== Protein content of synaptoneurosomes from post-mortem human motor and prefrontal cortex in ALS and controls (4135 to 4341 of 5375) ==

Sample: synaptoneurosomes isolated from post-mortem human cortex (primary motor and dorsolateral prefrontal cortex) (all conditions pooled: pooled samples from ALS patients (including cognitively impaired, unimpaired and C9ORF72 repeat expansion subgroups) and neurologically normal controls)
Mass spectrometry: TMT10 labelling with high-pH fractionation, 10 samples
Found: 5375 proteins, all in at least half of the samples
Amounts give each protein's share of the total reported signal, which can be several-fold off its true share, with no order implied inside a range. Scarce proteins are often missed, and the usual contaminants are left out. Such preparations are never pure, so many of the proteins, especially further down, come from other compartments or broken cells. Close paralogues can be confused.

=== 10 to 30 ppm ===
ABCB9 ABC-type oligopeptide transporter ABCB9 — annotated in: lysosome
ABHD17C Alpha/beta hydrolase domain-containing protein 17C — annotated in: recycling endosome membrane and cell projection
ADCK5 Uncharacterized aarF domain-containing protein kinase 5 — annotated in: membrane
ADCY9 Adenylate cyclase type 9 — annotated in: cell membrane
ADGRA1 Adhesion G protein-coupled receptor A1 — annotated in: membrane
ADPGK ADP-dependent glucokinase — annotated in: secreted
ADRA2A Alpha-2A adrenergic receptor — annotated in: cell membrane
AKT1 RAC-alpha serine/threonine-protein kinase — annotated in: cytoplasm and nucleus
AKT1S1 Proline-rich AKT1 substrate 1 — annotated in: cytoplasm and cytosol
ANKIB1 Ankyrin repeat and IBR domain-containing protein 1
ANKRD34A Ankyrin repeat domain-containing protein 34A
AP3M1 AP-3 complex subunit mu-1 — annotated in: Golgi and cytoplasmic vesicle membrane
ARHGEF37 Rho guanine nucleotide exchange factor 37
ARHGEF4 Rho guanine nucleotide exchange factor 4 — annotated in: cytoplasm and cell projection
ARL6IP1 ADP-ribosylation factor-like protein 6-interacting protein 1 — annotated in: endomembrane system and endoplasmic reticulum
ARMH3 Armadillo-like helical domain-containing protein 3 — annotated in: Golgi and cytoplasm
ATG4B Cysteine protease ATG4B — annotated in: cytoplasm and cytosol
ATXN3 Ataxin-3 — annotated in: nucleus and lysosome
BAG3 BAG family molecular chaperone regulator 3 — annotated in: nucleus and cytoplasm
BIRC2 Baculoviral IAP repeat-containing protein 2 — annotated in: cytoplasm and nucleus
BSDC1 BSD domain-containing protein 1
BTBD17 BTB/POZ domain-containing protein 17 — annotated in: secreted
CARHSP1 Calcium-regulated heat-stable protein 1 — annotated in: cytoplasm and p-body
CASKIN2 Caskin-2 — annotated in: cytoplasm
CCDC28A Coiled-coil domain-containing protein 28A
CCK Cholecystokinin — annotated in: secreted
CCNYL1 Cyclin-Y-like protein 1 — annotated in: cell membrane
CD46 Membrane cofactor protein — annotated in: cytoplasmic vesicle and secretory vesicle
CDH11 Cadherin-11 — annotated in: cell membrane
CELSR2 Cadherin EGF LAG seven-pass G-type receptor 2 — annotated in: cell membrane
CEP97 Centrosomal protein of 97 kDa — annotated in: cytoplasm and cytoskeleton
CEPT1 Choline/ethanolaminephosphotransferase 1 — annotated in: endoplasmic reticulum and nucleus
CERS6 Ceramide synthase 6 — annotated in: endoplasmic reticulum
CFH Complement factor H — annotated in: secreted
CHML Rab proteins geranylgeranyltransferase component A 2 — annotated in: cytoplasm and cytosol
CHRM1 Muscarinic acetylcholine receptor M1 — annotated in: cell membrane and postsynaptic cell membrane
CLDN12 Claudin-12 — annotated in: cell junction and tight junction
CLVS1 Clavesin-1 — annotated in: Golgi and cytoplasmic vesicle
CNPY3 Protein canopy homolog 3 — annotated in: endoplasmic reticulum
COMTD1 Catechol O-methyltransferase domain-containing protein 1 — annotated in: membrane
CUL4A Cullin-4A
CYP27A1 Sterol 26-hydroxylase, mitochondrial — annotated in: mitochondrion
CYP7B1 Cytochrome P450 7B1 — annotated in: endoplasmic reticulum and microsome membrane
DAPK3 Death-associated protein kinase 3 — annotated in: nucleus and pml body
DDHD1 Phospholipase DDHD1 — annotated in: cytoplasm
DDI2 Protein DDI1 homolog 2 — annotated in: cytoplasm and cytosol
DGKD Diacylglycerol kinase delta — annotated in: membrane and clathrin-coated pit
DHRS7B Dehydrogenase/reductase SDR family member 7B — annotated in: endoplasmic reticulum
DIAPH2 Protein diaphanous homolog 2 — annotated in: cytoplasm and cytosol
DNAJC8 DnaJ homolog subfamily C member 8 — annotated in: nucleus
DPY19L1 Protein C-mannosyl-transferase DPY19L1 — annotated in: endoplasmic reticulum
DSTYK Dual serine/threonine and tyrosine protein kinase — annotated in: cytoplasm and cell membrane
DUSP15 Dual specificity protein phosphatase 15 — annotated in: cytoplasm and cell membrane
ECSIT Evolutionarily conserved signaling intermediate in Toll pathway, mitochondrial — annotated in: cytoplasm and nucleus
EFL1 Elongation factor-like GTPase 1
EMC10 ER membrane protein complex subunit 10 — annotated in: endoplasmic reticulum and secreted
EPB41L5 Band 4.1-like protein 5 — annotated in: cytoplasm and cell junction
ERGIC3 Endoplasmic reticulum-Golgi intermediate compartment protein 3 — annotated in: endoplasmic reticulum and Golgi
FADS2 Acyl-CoA 6-desaturase — annotated in: endoplasmic reticulum
FAM107B Protein FAM107B
FAM234A Protein FAM234A — annotated in: membrane
FNDC3A Fibronectin type-III domain-containing protein 3A — annotated in: Golgi
FUT8 Alpha-(1,6)-fucosyltransferase — annotated in: Golgi
G2E3 G2/M phase-specific E3 ubiquitin-protein ligase — annotated in: nucleus and nucleolus
GET1 Guided entry of tail-anchored proteins factor 1 — annotated in: endoplasmic reticulum
GFUS GDP-L-fucose synthase
GGPS1 Geranylgeranyl pyrophosphate synthase — annotated in: cytoplasm and perinuclear region
GLB1 Beta-galactosidase — annotated in: lysosome and cytoplasm
GLRX Glutaredoxin-1 — annotated in: cytoplasm
GLRX5 Glutaredoxin-related protein 5, mitochondrial — annotated in: mitochondrion
GPR162 Probable G-protein coupled receptor 162 — annotated in: cell membrane
GRAMD2B GRAM domain-containing protein 2B
HACD2 Very-long-chain (3R)-3-hydroxyacyl-CoA dehydratase 2 — annotated in: endoplasmic reticulum
HACL1 2-hydroxyacyl-CoA lyase 1 — annotated in: peroxisome
HAGHL Hydroxyacylglutathione hydrolase-like protein
HCN4 Potassium/sodium hyperpolarization-activated cyclic nucleotide-gated channel 4 — annotated in: cell membrane
HDAC2/HDAC1 Histone deacetylase 2 — annotated in: nucleus and cytoplasm
HS1BP3 HCLS1-binding protein 3
HSPA12B Heat shock 70 kDa protein 12B
INPP5K Inositol polyphosphate 5-phosphatase K — annotated in: endoplasmic reticulum and cytoplasm
ITGB2 Integrin beta-2 — annotated in: cell membrane and membrane raft
ITIH4 Inter-alpha-trypsin inhibitor heavy chain H4 — annotated in: secreted
KCNA6 Potassium voltage-gated channel subfamily A member 6 — annotated in: cell membrane
KCNC3 Voltage-gated potassium channel KCNC3 — annotated in: cell membrane and presynaptic cell membrane
KCND2 A-type voltage-gated potassium channel KCND2 — annotated in: cell membrane and cell projection
KCNH1 Voltage-gated delayed rectifier potassium channel KCNH1 — annotated in: cell membrane and nucleus
KIAA2013 Uncharacterized protein KIAA2013 — annotated in: membrane
KIT Mast/stem cell growth factor receptor Kit — annotated in: cell membrane and cytoplasm
KSR1 Kinase suppressor of Ras 1 — annotated in: cytoplasm and membrane
LAMTOR2 Ragulator complex protein LAMTOR2 — annotated in: late endosome membrane and lysosome
LGMN Legumain — annotated in: lysosome
LPGAT1 Acyl-CoA:lysophosphatidylglycerol acyltransferase 1 — annotated in: endoplasmic reticulum
LRP2 Low-density lipoprotein receptor-related protein 2 — annotated in: apical cell membrane and endosome lumen
LRRC73 Leucine-rich repeat-containing protein 73
LRRTM3 Leucine-rich repeat transmembrane neuronal protein 3 — annotated in: cell membrane and postsynaptic cell membrane
LSM8 U6 snRNA-associated Sm-like protein LSm8 — annotated in: nucleus
LUC7L2 Putative RNA-binding protein Luc7-like 2 — annotated in: nucleus and nucleoplasm
MAPK8 Mitogen-activated protein kinase 8 — annotated in: cytoplasm and nucleus
MFSD4A Major facilitator superfamily domain-containing protein 4A — annotated in: membrane
MKLN1 Muskelin — annotated in: cytoplasm and cytosol
MOCS2 Molybdopterin synthase catalytic subunit — annotated in: cytoplasm and cytosol
MRPL16 Large ribosomal subunit protein uL16m — annotated in: mitochondrion
MRPL44 Large ribosomal subunit protein mL44 — annotated in: mitochondrion
MT-ND4 NADH-ubiquinone oxidoreductase chain 4 — annotated in: mitochondrion
MVB12B Multivesicular body subunit 12B — annotated in: endosome and late endosome membrane
MYG1 MYG1 exonuclease — annotated in: nucleus and nucleoplasm
NCBP2AS2 Protein NCBP2AS2
NECTIN2 Nectin-2 — annotated in: cell membrane
NEK7 Serine/threonine-protein kinase Nek7 — annotated in: nucleus and cytoplasm
NFKB1 Nuclear factor NF-kappa-B p105 subunit — annotated in: cytoplasm and nucleus
NLGN3 Neuroligin-3 — annotated in: cell membrane and synapse
NMT2 Glycylpeptide N-tetradecanoyltransferase 2 — annotated in: cytoplasm and membrane
NT5C3A Cytosolic 5'-nucleotidase 3A — annotated in: cytoplasm and endoplasmic reticulum
NTNG2 Netrin-G2 — annotated in: cell membrane
NUBP1 Cytosolic Fe-S cluster assembly factor NUBP1 — annotated in: cytoplasm and nucleus
NUP93 Nuclear pore complex protein Nup93 — annotated in: nucleus and nuclear pore complex
OCIAD2 OCIA domain-containing protein 2 — annotated in: endosome and mitochondrion
OSTF1 Osteoclast-stimulating factor 1 — annotated in: cytoplasm
PACC1 Proton-activated chloride channel — annotated in: cell membrane
PBLD Phenazine biosynthesis-like domain-containing protein
PHKA1 Phosphorylase b kinase regulatory subunit alpha, skeletal muscle isoform — annotated in: cell membrane
PHYHD1 Phytanoyl-CoA dioxygenase domain-containing protein 1
PIP4P1 Type 1 phosphatidylinositol 4,5-bisphosphate 4-phosphatase — annotated in: late endosome membrane and lysosome
PIP4P2 Type 2 phosphatidylinositol 4,5-bisphosphate 4-phosphatase — annotated in: late endosome membrane and lysosome
PLCB4 1-phosphatidylinositol 4,5-bisphosphate phosphodiesterase beta-4 — annotated in: cell membrane
PPM1G Protein phosphatase 1G — annotated in: cytoplasm and membrane
PPP1R13B Apoptosis-stimulating of p53 protein 1 — annotated in: cytoplasm and nucleus
PPP2R2B Serine/threonine-protein phosphatase 2A 55 kDa regulatory subunit B beta isoform — annotated in: cytoplasm and cytoskeleton
PPP4R4 Serine/threonine-protein phosphatase 4 regulatory subunit 4 — annotated in: cytoplasm
PRPS2 Ribose-phosphate pyrophosphokinase 2
PRTFDC1 Phosphoribosyltransferase domain-containing protein 1
PSMB9 Proteasome subunit beta type-9 — annotated in: cytoplasm and nucleus
PSMD4 26S proteasome non-ATPase regulatory subunit 4
PTBP1/PTBP3 Polypyrimidine tract-binding protein 1 — annotated in: nucleus
PTP4A1 Protein tyrosine phosphatase type IVA 1 — annotated in: cell membrane and early endosome
PUDP Pseudouridine-5'-phosphatase
RANBP9 Ran-binding protein 9 — annotated in: cytoplasm and nucleus
RAP2C Ras-related protein Rap-2c — annotated in: cytoplasm and recycling endosome membrane
RBM12 RNA-binding protein 12 — annotated in: nucleus
RBM8A RNA-binding protein 8A — annotated in: nucleus and cytoplasm
RHBDL3 Rhomboid-related protein 3 — annotated in: membrane
RINT1 RAD50-interacting protein 1 — annotated in: cytoplasm and endoplasmic reticulum
RNF31 E3 ubiquitin-protein ligase RNF31 — annotated in: cytoplasm
RP2 Protein XRP2 — annotated in: cell membrane and cell projection
RPAP1 RNA polymerase II-associated protein 1 — annotated in: nucleus
RPIA Ribose-5-phosphate isomerase
RPL37A Large ribosomal subunit protein eL43 — annotated in: cytoplasm
RPS15 Small ribosomal subunit protein uS19 — annotated in: cytoplasm
RPS6KA1 Ribosomal protein S6 kinase alpha-1 — annotated in: nucleus and cytoplasm
RUFY1 RUN and FYVE domain-containing protein 1 — annotated in: early endosome membrane
S100A16 Protein S100-A16 — annotated in: nucleus and nucleolus
SAMD4B Protein Smaug homolog 2 — annotated in: cytoplasm and nucleus
SAP18 Histone deacetylase complex subunit SAP18 — annotated in: nucleus and cytoplasm
SAT2 Thialysine N-epsilon-acetyltransferase — annotated in: cytoplasm
SDC4 Syndecan-4 — annotated in: membrane and secreted
SDF4 45 kDa calcium-binding protein — annotated in: Golgi and cytoplasm
SELENOH Selenoprotein H
SEMA4A Semaphorin-4A — annotated in: cell membrane
SFT2D2 Vesicle transport protein SFT2B — annotated in: membrane
SGPL1 Sphingosine-1-phosphate lyase 1 — annotated in: endoplasmic reticulum
SHOC2 Leucine-rich repeat protein SHOC-2 — annotated in: cytoplasm and nucleus
SLC25A15 Mitochondrial ornithine transporter 1 — annotated in: mitochondrion
SLC25A40 Mitochondrial glutathione transporter SLC25A40 — annotated in: mitochondrion
SLC25A44 Solute carrier family 25 member 44 — annotated in: mitochondrion
SLC5A3 Sodium/myo-inositol cotransporter — annotated in: apical cell membrane and basolateral cell membrane
SLC8A3 Sodium/calcium exchanger 3 — annotated in: cell membrane and perikaryon
SLITRK5 SLIT and NTRK-like protein 5 — annotated in: membrane
SMDT1 Essential MCU regulator, mitochondrial — annotated in: mitochondrion
SMIM12 Small integral membrane protein 12 — annotated in: membrane
SMPD1 Sphingomyelin phosphodiesterase — annotated in: lysosome and lipid droplet
SNAP23 Synaptosomal-associated protein 23 — annotated in: cell membrane and synapse
SNRPN/SNRPB Small nuclear ribonucleoprotein-associated protein N — annotated in: nucleus
SNX7 Sorting nexin-7 — annotated in: early endosome membrane
SPATS2L SPATS2-like protein — annotated in: cytoplasm and nucleus
SPNS1 Protein spinster homolog 1 — annotated in: lysosome and mitochondrion
SSH3 Protein phosphatase Slingshot homolog 3 — annotated in: cytoplasm and cytoskeleton
SSR4 Translocon-associated protein subunit delta — annotated in: endoplasmic reticulum
SSRP1 FACT complex subunit SSRP1 — annotated in: nucleus and nucleolus
STK11 Serine/threonine-protein kinase STK11 — annotated in: nucleus and cytoplasm
STK4 Serine/threonine-protein kinase 4 — annotated in: cytoplasm and nucleus
SUPT16H FACT complex subunit SPT16 — annotated in: nucleus and chromosome
SYBU Syntabulin — annotated in: cytoplasm and cytoskeleton
TENM2 Teneurin-2 — annotated in: cell membrane and presynaptic cell membrane
TMED5 Transmembrane emp24 domain-containing protein 5 — annotated in: endoplasmic reticulum and Golgi
TMEM147 BOS complex subunit TMEM147 — annotated in: endoplasmic reticulum and nucleus
TMEM177 Transmembrane protein 177 — annotated in: mitochondrion
TMEM41B Transmembrane protein 41B — annotated in: endoplasmic reticulum and endomembrane system
TMUB1 Transmembrane and ubiquitin-like domain-containing protein 1 — annotated in: membrane and postsynaptic cell membrane
TNFRSF21 Tumor necrosis factor receptor superfamily member 21 — annotated in: cell membrane
TNS1 Tensin-1 — annotated in: cell surface and cell junction
TPMT Thiopurine S-methyltransferase — annotated in: cytoplasm
TRA2A Transformer-2 protein homolog alpha — annotated in: nucleus
TSR2 Pre-rRNA-processing protein TSR2 homolog
TTR Transthyretin — annotated in: secreted and cytoplasm
TUSC3 Dolichyl-diphosphooligosaccharide--protein glycosyltransferase subunit TUSC3 — annotated in: endoplasmic reticulum
TYRO3 Tyrosine-protein kinase receptor TYRO3 — annotated in: cell membrane
U2AF2 Splicing factor U2AF 65 kDa subunit — annotated in: nucleus
UBE2H Ubiquitin-conjugating enzyme E2 H
UBQLN4 Ubiquilin-4 — annotated in: nucleus and cytoplasm
UFM1 Ubiquitin-fold modifier 1 — annotated in: nucleus and cytoplasm
ULK1 Serine/threonine-protein kinase ULK1 — annotated in: cytoplasm and cytosol
USP31 Ubiquitin carboxyl-terminal hydrolase 31
VAMP5 Vesicle-associated membrane protein 5 — annotated in: cell membrane and endomembrane system
VPS28 Vacuolar protein sorting-associated protein 28 homolog — annotated in: cell membrane and late endosome membrane
WDTC1 WD and tetratricopeptide repeats protein 1
XIAP E3 ubiquitin-protein ligase XIAP — annotated in: cytoplasm and nucleus
ZC3H7B Zinc finger CCCH domain-containing protein 7B — annotated in: nucleus